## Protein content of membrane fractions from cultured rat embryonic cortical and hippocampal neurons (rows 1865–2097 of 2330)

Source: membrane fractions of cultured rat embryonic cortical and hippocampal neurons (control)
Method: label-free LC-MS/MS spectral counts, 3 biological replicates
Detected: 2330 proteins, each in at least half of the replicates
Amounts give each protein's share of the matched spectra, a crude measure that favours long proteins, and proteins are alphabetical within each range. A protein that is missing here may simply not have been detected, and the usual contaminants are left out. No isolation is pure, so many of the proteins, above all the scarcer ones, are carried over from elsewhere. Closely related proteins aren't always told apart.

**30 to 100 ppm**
gene	description	known location
Aagab	Alpha- and gamma-adaptin-binding protein p34	cytoplasm and cytosol
Abcf1	ATP-binding cassette sub-family F member 1	cytoplasm and nucleus
Abhd10	Palmitoyl-protein thioesterase ABHD10, mitochondrial	mitochondrion
Abhd17b	Alpha/beta hydrolase domain-containing protein 17B	cell membrane and recycling endosome membrane
Abhd17c	Alpha/beta hydrolase domain-containing protein 17C	recycling endosome membrane and cell projection
Acbd3	Golgi resident protein GCP60	Golgi and mitochondrion
Acp2	Lysosomal acid phosphatase	lysosome
Adcy6	Adenylate cyclase type 6	cell membrane and cell projection
Adgrb1	Adhesion G protein-coupled receptor B1	cell membrane and cell projection
Adk	Adenosine kinase	nucleus and cytoplasm
Ak2	Adenylate kinase 2, mitochondrial	mitochondrion
Alad	Delta-aminolevulinic acid dehydratase	cytoplasm and cytosol
Ankrd46	Ankyrin repeat domain-containing protein 46	membrane
Anp32e	Acidic leucine-rich nuclear phosphoprotein 32 family member E	cytoplasm and nucleus
APBB1	Amyloid beta precursor protein binding family B member 1	cell membrane and cytoplasm
Arfgap2	ADP-ribosylation factor GTPase-activating protein 2	cytoplasm and Golgi
Arglu1	Arginine and glutamate-rich protein 1	nucleus and chromosome
ARHGEF11	Rho guanine nucleotide exchange factor 11	cytoplasm and membrane
Armt1	Damage-control phosphatase ARMT1	
Arsb	Arylsulfatase B	lysosome and cell surface
Asphd2	Aspartate beta-hydroxylase domain-containing protein 2	membrane
Atg101	Autophagy-related protein 101	cytoplasm and preautophagosomal structure
Atg5	Autophagy protein 5	cytoplasm and preautophagosomal structure membrane
Atp4a	Potassium-transporting ATPase alpha chain 1	apical cell membrane
Atp5f1d	ATP synthase F(1) complex subunit delta, mitochondrial	mitochondrion
BGN	Biglycan	secreted and extracellular space
Bid	BH3-interacting domain death agonist	cytoplasm and mitochondrion
Bmerb1	bMERB domain-containing protein 1	
Brix1	Ribosome biogenesis protein BRX1 homolog	nucleus and nucleolus
Caly	Neuron-specific vesicular protein calcyon	cytoplasmic vesicle membrane and cell membrane
Cbr4	3-oxoacyl-[acyl-carrier-protein] reductase	mitochondrion
Ccdc127	Coiled-coil domain-containing protein 127	
Ccdc50	Coiled-coil domain-containing protein 50	
Cd59	CD59 glycoprotein	cell membrane and secreted
Cdv3	Protein CDV3	cytoplasm
Cept1	Choline/ethanolaminephosphotransferase 1	endoplasmic reticulum and nucleus
Cfap418	Cilia- and flagella-associated protein 418	cytoplasm and photoreceptor inner segment
Chm	Rab proteins geranylgeranyltransferase component A 1	cytoplasm and cytosol
Chrm1	Muscarinic acetylcholine receptor M1	cell membrane and postsynaptic cell membrane
Clec2l	C-type lectin domain family 2 member L	membrane
CLIC1	Chloride intracellular channel protein 1	nucleus and cytoplasm
Clns1a	Methylosome subunit pICln	cytoplasm and cytosol
Clvs1	Clavesin-1	Golgi and early endosome membrane
Commd5	COMM domain-containing protein 5	nucleus and cytoplasm
Coq3	Ubiquinone biosynthesis O-methyltransferase, mitochondrial	mitochondrion
Cpsf7	Cleavage and polyadenylation specificity factor subunit 7	nucleus and cytoplasm
CRABP1	Cellular retinoic acid-binding protein 1	cytoplasm
Crnkl1	Crooked neck-like protein 1	nucleus
Csnk1g3	Casein kinase I isoform gamma-3	cytoplasm
Cst3	Cystatin-C	secreted
CSTF1	Cleavage stimulation factor subunit 1	nucleus
CTBP2	C-terminal-binding protein 2	nucleus and synapse
Cybc1	Cytochrome b-245 chaperone 1	endoplasmic reticulum
Cyp4x1	Cytochrome P450 4X1	endoplasmic reticulum and microsome membrane
Cyth1	Cytohesin-1	cell membrane and cytoplasm
Cyth3	Cytohesin-3	cytoplasm and cytosol
Czib	CXXC motif containing zinc binding protein	
Dbi	Acyl-CoA-binding protein	endoplasmic reticulum and Golgi
Dgki	Diacylglycerol kinase iota	cell projection and axon
Dgkz	Diacylglycerol kinase zeta	nucleus and cytoplasm
Dhx36	ATP-dependent DNA/RNA helicase DHX36	nucleus and cytoplasm
Dlgap3	Disks large-associated protein 3	cell membrane and postsynaptic density
Dnal1	Dynein axonemal light chain 1	cytoplasm and cytoskeleton
Dpcd	Protein DPCD	
DYRK1A	Dual specificity tyrosine-phosphorylation-regulated kinase 1A	nucleus
Ech1	Delta(3,5)-Delta(2,4)-dienoyl-CoA isomerase, mitochondrial	mitochondrion and peroxisome
Echdc1	Ethylmalonyl-CoA decarboxylase	cytoplasm and cytosol
EIF3D	Eukaryotic translation initiation factor 3 subunit D	cytoplasm
Eogt	EGF domain-specific O-linked N-acetylglucosamine transferase	endoplasmic reticulum
Erap1	Endoplasmic reticulum aminopeptidase 1	endoplasmic reticulum
ERBB4	Receptor tyrosine-protein kinase erbB-4	cell membrane and nucleus
F8a1	40-kDa huntingtin-associated protein	cytoplasm and nucleus
Faf2	FAS-associated factor 2	cytoplasm and lipid droplet
Fam131b	Protein FAM131B	
Fhit	Bis(5'-adenosyl)-triphosphatase	cytoplasm and nucleus
Fhl1	Four and a half LIM domains protein 1	cytoplasm and nucleus
Fmc1	Protein FMC1 homolog	mitochondrion
Fxn	Frataxin, mitochondrial	mitochondrion and cytoplasm
Fyttd1	UAP56-interacting factor	nucleus and nucleoplasm
Gabra5	Gamma-aminobutyric acid receptor subunit alpha-5	postsynaptic cell membrane and cell membrane
Gar1	H/ACA ribonucleoprotein complex subunit 1	nucleus and nucleolus
Ggps1	Geranylgeranyl pyrophosphate synthase	cytoplasm and perinuclear region
Golga5	Golgin subfamily A member 5	Golgi
Gsn	Gelsolin	secreted and cytoplasm
Gsr	Glutathione reductase	mitochondrion and cytoplasm
Gsta4	Glutathione S-transferase alpha-4	cytoplasm
H1-5	Histone H1.5	nucleus and chromosome
Habp4	Intracellular hyaluronan-binding protein 4	nucleus and cytoplasm
Hcfc1	Host cell factor 1	cytoplasm and nucleus
Hcn4	Potassium/sodium hyperpolarization-activated cyclic nucleotide-gated channel 4	cell membrane
HIKESHI	Protein Hikeshi	cytoplasm and cytosol
Hsdl2	Hydroxysteroid dehydrogenase-like protein 2	peroxisome and mitochondrion
Igbp1	Immunoglobulin-binding protein 1	cytoplasm
Il1rap	Interleukin-1 receptor accessory protein	cell membrane and secreted
Il1rapl1	Interleukin-1 receptor accessory protein-like 1	cell membrane and cytoplasm
Isca1	Iron-sulfur cluster assembly 1 homolog, mitochondrial	mitochondrion
Isyna1	Inositol-3-phosphate synthase 1	cytoplasm
Kcna1	Potassium voltage-gated channel subfamily A member 1	cell membrane and membrane
Kcnip4	Kv channel-interacting protein 4	cell membrane and cytoplasm
KCNJ4	Inward rectifier potassium channel 4	cell membrane and postsynaptic cell membrane
Kifbp	KIF-binding protein	cytoplasm and cytoskeleton
Kyat1	Kynurenine--oxoglutarate transaminase 1	cytoplasm and cytosol
Ldah	Lipid droplet-associated hydrolase	lipid droplet and endoplasmic reticulum
Lhfpl4	LHFPL tetraspan subfamily member 4 protein	cell projection and dendrite
Lpcat3	Lysophospholipid acyltransferase 5	endoplasmic reticulum
Lrrtm1	Leucine-rich repeat transmembrane neuronal protein 1	cell membrane and postsynaptic cell membrane
Lyrm1	LYR motif-containing protein 1	
Lyrm7	Complex III assembly factor LYRM7	mitochondrion
Macrod1	ADP-ribose glycohydrolase MACROD1	nucleus
Map4k3	Mitogen-activated protein kinase kinase kinase kinase 3	
Mcrip1	Mapk-regulated corepressor-interacting protein 1	nucleus and cytoplasm
Mpp3	MAGUK p55 subfamily member 3	apical cell membrane and cell membrane
Mprip	Myosin phosphatase Rho-interacting protein	cytoplasm and cytoskeleton
Mrpl10	Large ribosomal subunit protein uL10m	mitochondrion
Mrpl11	Large ribosomal subunit protein uL11m	mitochondrion
Mrpl14	Large ribosomal subunit protein uL14m	mitochondrion
Mrpl17	Large ribosomal subunit protein bL17m	mitochondrion
Mrpl3	Large ribosomal subunit protein uL3m	mitochondrion
Mrpl42	Large ribosomal subunit protein mL42	mitochondrion
MYO9A	Unconventional myosin-IXa	membrane and cytoplasm
Nagk	N-acetyl-D-glucosamine kinase	
Ndufaf5	Arginine-hydroxylase NDUFAF5, mitochondrial	mitochondrion
Necab1	N-terminal EF-hand calcium-binding protein 1	cytoplasm
Nenf	Neudesin	secreted and extracellular space
Nmral1	NmrA-like family domain-containing protein 1	cytoplasm and perinuclear region
NMT1	Glycylpeptide N-tetradecanoyltransferase 1	cytoplasm and cytosol
Noct	Nocturnin	cytoplasm and nucleus
NPR3	Atrial natriuretic peptide receptor 3	cell membrane
Nrm	Nurim	nucleus
Nt5c3b	7-methylguanosine phosphate-specific 5'-nucleotidase	cytoplasm
Nudcd2	NudC domain-containing protein 2	chromosome and centromere
Osgep	tRNA N6-adenosine threonylcarbamoyltransferase	cytoplasm and nucleus
Ostc	Oligosaccharyltransferase complex subunit OSTC	endoplasmic reticulum and membrane
Palmd	Palmdelphin	cytoplasm and cell projection
Pcsk2	Neuroendocrine convertase 2	cytoplasmic vesicle and secretory vesicle
PDAP1	28 kDa heat- and acid-stable phosphoprotein	
Pde4d	3',5'-cyclic-AMP phosphodiesterase 4D	apical cell membrane and cytoplasm
PDK2	[Pyruvate dehydrogenase (acetyl-transferring)] kinase isozyme 2, mitochondrial	mitochondrion
Pds5b	Sister chromatid cohesion protein PDS5 homolog B	nucleus
Pex19	Peroxisomal biogenesis factor 19	cytoplasm and peroxisome
Phaf1	Phagosome assembly factor 1	cytoplasm and preautophagosomal structure
Phldb1	Pleckstrin homology-like domain family B member 1	
Pik3ca	Phosphatidylinositol 4,5-bisphosphate 3-kinase catalytic subunit alpha isoform	
Pip4k2c	Phosphatidylinositol 5-phosphate 4-kinase type-2 gamma	endoplasmic reticulum and cytoplasm
Pip4p2	Type 2 phosphatidylinositol 4,5-bisphosphate 4-phosphatase	late endosome membrane and lysosome
Plpp1	Phospholipid phosphatase 1	cell membrane and apical cell membrane
Plpp6	Polyisoprenoid diphosphate/phosphate phosphohydrolase PLPP6	endoplasmic reticulum and nucleus
Poglut1	Protein O-glucosyltransferase 1	endoplasmic reticulum
Ppp2r2d	Serine/threonine-protein phosphatase 2A 55 kDa regulatory subunit B delta isoform	cytoplasm
Prrc2a	Protein PRRC2A	cytoplasm and nucleus
Prrt1	Proline-rich transmembrane protein 1	cell membrane and synapse
Prune2	Protein prune homolog 2	cytoplasm
Ptbp1	Polypyrimidine tract-binding protein 1	nucleus
PTN	Pleiotrophin	secreted
Ptpre	Receptor-type tyrosine-protein phosphatase epsilon	cell membrane and cytoplasm
Rab9a	Ras-related protein Rab-9A	cell membrane and endoplasmic reticulum
Rbm3	RNA-binding protein 3	nucleus and cytoplasm
Reln	Reelin	secreted and extracellular space
Rer1	Protein RER1	Golgi
Rida	2-iminobutanoate/2-iminopropanoate deaminase	cytoplasm and nucleus
Rin1	Ras and Rab interactor 1	cytoplasm and membrane
Rps21	Small ribosomal subunit protein eS21	cytoplasm and cytosol
RPS27	Small ribosomal subunit protein eS27	cytoplasm and nucleus
RPS29	Small ribosomal subunit protein uS14	cytoplasm and cytosol
Rusf1	RUS family member 1	membrane
Sar1b	Small COPII coat GTPase SAR1B	endoplasmic reticulum and Golgi
Scg3	Secretogranin-3	cytoplasmic vesicle and secretory vesicle
Scn1b	Sodium channel regulatory subunit beta-1	cell membrane and perikaryon
Scn2b	Sodium channel regulatory subunit beta-2	cell membrane and cell projection
Scp2	Sterol carrier protein 2	peroxisome and cytoplasm
SDC3	Syndecan-3	cell membrane
SELENOF	Selenoprotein F	endoplasmic reticulum
SELENOT	Thioredoxin reductase-like selenoprotein T	endoplasmic reticulum
Shfl	Shiftless antiviral inhibitor of ribosomal frameshifting protein homolog	cytoplasm and nucleus
SIGMAR1	Sigma non-opioid intracellular receptor 1	nucleus and cytoplasmic vesicle
Slc16a2	Monocarboxylate transporter 8	cell membrane and apical cell membrane
Slc17a6	Vesicular glutamate transporter 2	cytoplasmic vesicle and secretory vesicle
Slc23a2	Solute carrier family 23 member 2	cell membrane
Slc36a1	Proton-coupled amino acid transporter 1	cell membrane and apical cell membrane
SLC39A6	Zinc transporter ZIP6	cell membrane and cell projection
Slc44a1	Choline transporter-like protein 1	cell membrane and mitochondrion
Slc6a6	Sodium- and chloride-dependent taurine transporter	cell membrane
Slc6a8	Sodium- and chloride-dependent creatine transporter 1	cell membrane and apical cell membrane
Slc7a3	Cationic amino acid transporter 3	cell membrane
SLC9A1	Sodium/hydrogen exchanger 1	cell membrane and basolateral cell membrane
SNRPB/SNRPN	Small nuclear ribonucleoprotein-associated proteins B and B'	cytoplasm and cytosol
SNU13	NHP2-like protein 1	nucleus and nucleolus
SNUPN	Snurportin-1	nucleus and cytoplasm
Snx1	Sorting nexin-1	endosome membrane and Golgi
SSR1	Translocon-associated protein subunit alpha	endoplasmic reticulum
Ssrp1	FACT complex subunit SSRP1	nucleus and chromosome
Stim1	Stromal interaction molecule 1	cell membrane and endoplasmic reticulum
Stk11	Serine/threonine-protein kinase STK11	nucleus and cytoplasm
Stk39	STE20/SPS1-related proline-alanine-rich protein kinase	cytoplasm and nucleus
STX17	Syntaxin-17	endoplasmic reticulum and smooth endoplasmic reticulum membrane
Stx18	Syntaxin-18	endoplasmic reticulum and Golgi
Stx3	Syntaxin-3	membrane
Suox	Sulfite oxidase, mitochondrial	mitochondrion
Surf1	Surfeit locus protein 1	mitochondrion
Synrg	Synergin gamma	cytoplasm and Golgi
SYT7	Synaptotagmin-7	cell membrane and presynaptic cell membrane
Timm10b	Mitochondrial import inner membrane translocase subunit Tim10 B	mitochondrion
Timm21	Mitochondrial import inner membrane translocase subunit Tim21	mitochondrion
Timm22	Mitochondrial import inner membrane translocase subunit Tim22	mitochondrion
TIMM23	Mitochondrial import inner membrane translocase subunit Tim23	mitochondrion
TIMM8A	Mitochondrial import inner membrane translocase subunit Tim8 A	mitochondrion
Timm8b	Mitochondrial import inner membrane translocase subunit Tim8 B	mitochondrion
Tmem126b	Complex I assembly factor TMEM126B, mitochondrial	mitochondrion
Tmem14c	Transmembrane protein 14C	mitochondrion
Tmub1	Transmembrane and ubiquitin-like domain-containing protein 1	membrane and postsynaptic cell membrane
Tnr	Tenascin-R	secreted and extracellular space
Tpbg	Trophoblast glycoprotein	cell membrane
Trappc1	Trafficking protein particle complex subunit 1	Golgi and endoplasmic reticulum
Trappc2l	Trafficking protein particle complex subunit 2-like protein	cytoplasm and perinuclear region
Trim9	E3 ubiquitin-protein ligase TRIM9	cytoplasm and cell projection
Trmt10c	tRNA methyltransferase 10 homolog C	mitochondrion
Tsnax	Translin-associated protein X	cytoplasm and perinuclear region
TXNDC12	Thioredoxin domain-containing protein 12	endoplasmic reticulum
Txndc9	Thioredoxin domain-containing protein 9	cytoplasm and nucleus
Ube2d1	Ubiquitin-conjugating enzyme E2 D1	cytoplasm
Ubqln1	Ubiquilin-1	nucleus and cytoplasm
Ufc1	Ubiquitin-fold modifier-conjugating enzyme 1	
Unc5a	Netrin receptor UNC5A	cell membrane and membrane raft
Uqcc2	Ubiquinol-cytochrome-c reductase complex assembly factor 2	mitochondrion
Usp30	Ubiquitin carboxyl-terminal hydrolase 30	mitochondrion
Vma12	Vacuolar ATPase assembly protein VMA12	cytoplasmic vesicle and copi-coated vesicle membrane
Vps25	Vacuolar protein-sorting-associated protein 25	cytoplasm and endosome membrane
WASL	Actin nucleation-promoting factor WASL	cytoplasm and cytoskeleton
Xkr7	XK-related protein 7	cell membrane
Yipf5	Protein YIPF5	endoplasmic reticulum and Golgi
Yme1l1	ATP-dependent zinc metalloprotease YME1L1	mitochondrion
Zdhhc17	Palmitoyltransferase ZDHHC17	Golgi and cytoplasmic vesicle membrane
Zfyve27	Protrudin	recycling endosome membrane and endoplasmic reticulum